== Chlamydomonas reinhardtii Uncharacterized protein (CHLRE_06g278125v5) ==

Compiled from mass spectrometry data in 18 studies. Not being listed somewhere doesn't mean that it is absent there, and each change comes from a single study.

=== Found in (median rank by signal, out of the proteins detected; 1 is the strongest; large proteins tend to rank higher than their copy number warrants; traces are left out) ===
• cultured cells [#820 of 2700 (16 studies, middle half 490 to 1000)]

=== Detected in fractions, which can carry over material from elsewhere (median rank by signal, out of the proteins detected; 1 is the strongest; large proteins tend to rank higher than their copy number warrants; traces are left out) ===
• cultured cells, extracellular vesicles [#180 of 1400 (1 study)]
• cultured cells, thylakoids [#670 of 2200 (1 study)]